== Asparaginyl-Lysine ==

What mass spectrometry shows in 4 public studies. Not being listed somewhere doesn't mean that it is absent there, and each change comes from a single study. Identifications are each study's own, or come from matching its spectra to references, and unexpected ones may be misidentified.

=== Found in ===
  feces (Homo sapiens) [2 studies]
  cultured cells (Eggerthella lenta) [1 study]
  cultured cells (Fusobacterium nucleatum) [1 study]
  clear cell renal cell carcinoma (Homo sapiens) [1 study]
  kidney (Homo sapiens) [1 study]

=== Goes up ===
  age 2 months vs birth — feces of infants and young children — 3.1× (n=40)
  age 6 months vs birth — feces of infants and young children — 2.4× (n=40)

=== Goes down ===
  48 h vs 6 h of growth in CHG medium — anaerobic liquid cultures of Fusobacterium nucleatum (cells and medium) — 2.9× (n=3)
  48 h vs 6 h of growth in Gifu medium — anaerobic liquid cultures of Fusobacterium nucleatum (cells and medium) — 2.5× (n=3)